Metabolites and lipids detected in human lung cancer cell lines

A large collection of untreated human lung cancer cell lines was analysed by LC-MS for polar metabolites and lipids. The collection mixes non-small cell carcinomas (adenocarcinoma, squamous and large cell) with small cell lung cancers, which are neuroendocrine and metabolically distinct.

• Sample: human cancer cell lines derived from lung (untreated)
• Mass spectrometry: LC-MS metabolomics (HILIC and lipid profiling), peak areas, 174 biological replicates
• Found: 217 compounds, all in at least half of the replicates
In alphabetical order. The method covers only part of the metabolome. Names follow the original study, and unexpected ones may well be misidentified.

• 1-Methylnicotinamide
• 2'-Deoxyadenosine
• 2'-Deoxycytidine
• 2-Aminoadipic acid
• 2-Hydroxybutyric acid
• 2-Hydroxyglutaric acid
• 2-Oxoglutaric acid
• 3-Methyladipic acid or Pimelic acid
• 3-Phosphoglyceric acid
• 4-Pyridoxic acid
• 5-Hydroxyindoleacetic acid
• 6-Phosphogluconic acid
• Acetylcholine
• Acetylglycine
• Aconitic acid
• Adenine
• Adenosine
• Adipic acid
• Alanine
• Allantoin
• AMP
• Anserine
• Anthranilic acid
• Arginine
• Asparagine
• Aspartic acid
• beta-Alanine
• Betaine
• Butyrylcarnitine or Isobutyrylcarnitine
• cAMP
• CAR 12:0
• CAR 14:0
• CAR 16:0
• CAR 18:0
• CAR 18:1
• CAR 20:4
• CAR 2:0
• CAR 3:0
• CAR 3:0;DC
• CAR 6:0
• Carnitine
• Carnosine
• CE 14:0
• CE 16:0
• CE 16:1
• CE 18:0
• CE 18:1
• CE 18:2
• CE 18:3
• CE 20:3
• CE 20:4
• CE 20:5
• CE 22:6
• Choline
• Citric acid
• Citrulline
• CMP
• Creatine
• Creatinine
• Cystathionine
• Cytidine
• dCMP
• DG 34:1
• DG 34:2
• DG 36:1
• DG 36:2
• Dihydroxyacetone phosphate or Glyceraldehyde 3-phosphate
• Dimethylglycine
• Erythrose 4-phosphate
• Fumaric acid or Maleic acid or 2-Oxoisovaleric acid
• GABA
• Gamma-butyrobetaine
• Glucuronic acid
• Glutamic acid
• Glutamine
• Glutathione
• Glutathione disulfide
• Glycerol 3-phosphate
• Glycerophosphocholine
• Glycine
• Glycodeoxycholic acid or Glycochenodeoxycholic acid
• GMP
• Guanosine
• Heptanoylcarnitine
• Hexose
• Hexose phosphate
• Hippuric acid
• Histidine
• Homocysteine
• Hydroxyproline
• Hypoxanthine
• Inosine
• Inositol
• Isocitric acid
• Isoleucine
• Kynurenic acid
• Kynurenine
• Lactic acid
• Leucine
• LPC 14:0
• LPC 16:0
• LPC 16:1
• LPC 18:0
• LPC 18:1
• LPC 18:2
• LPC 20:3
• LPC 20:4
• LPC 22:6
• LPE 16:0
• LPE 18:0
• LPE 18:1
• LPE 20:4
• LPE 22:6
• Lysine
• Malic acid
• Malondialdehyde
• Methionine
• Methionine sulfoxide
• N-Carbamoyl-beta-alanine
• NAD+
• NADP+
• Nicotinamide
• NMMA
• Ornithine
• Oxalic acid
• Pantothenic acid
• PC 32:0
• PC 32:1
• PC 32:2
• PC 34:1
• PC 34:2
• PC 34:3
• PC 34:4
• PC 36:1
• PC 36:2
• PC 36:3
• PC 36:4
• PC 38:2
• PC 38:4
• PC 38:5
• PC 38:6
• PC 40:6
• Phenylalanine
• Phosphocreatine
• Phosphoenolpyruvic acid
• Proline
• Putrescine
• Pyroglutamic acid
• Ribose 5-phosphate or Ribulose 5-phosphate
• S-Adenosylhomocysteine
• Sarcosine
• Serine
• Serotonin
• SM 34:1;O2
• SM 34:2;O2
• SM 40:1;O2
• SM with a 14:0 acyl chain
• SM with a 18:0 acyl chain
• SM with a 18:1 acyl chain
• SM with a 18:2 acyl chain
• SM with a 22:1 acyl chain
• SM with a 24:0 acyl chain
• SM with a 24:1 acyl chain
• Sorbitol
• Succinic acid or Methylmalonic acid
• Symmetric dimethylarginine or Asymmetric dimethylarginine
• Taurine
• Taurocholic acid
• Taurodeoxycholic acid or Taurochenodeoxycholic acid
• TG 46:0
• TG 46:1
• TG 46:2
• TG 48:0
• TG 48:1
• TG 48:2
• TG 48:3
• TG 50:0
• TG 50:1
• TG 50:2
• TG 50:3
• TG 52:1
• TG 52:2
• TG 52:3
• TG 52:4
• TG 52:5
• TG 54:1
• TG 54:2
• TG 54:3
• TG 54:4
• TG 54:5
• TG 54:6
• TG 54:7
• TG 56:2
• TG 56:3
• TG 56:4
• TG 56:5
• TG 56:6
• TG 56:7
• TG 56:8
• TG 58:6
• TG 58:7
• TG 58:8
• Thiamine
• Threonine
• Thymidine
• Thymine
• Tryptophan
• Tyrosine
• UDP-galactose or UDP-glucose
• UMP
• Uracil
• Uric acid
• Uridine
• Valerylcarnitine or Isovalerylcarnitine or 2-Methylbutyroylcarnitine
• Valine
• Xanthine
• Xanthosine

Because non-small cell and small cell lines are grouped together, the detected profile reflects a heterogeneous mix of tumour types. The panel spans amino acids, nucleotides, redox cofactors such as NAD+ and glutathione, acylcarnitines and many triglyceride species.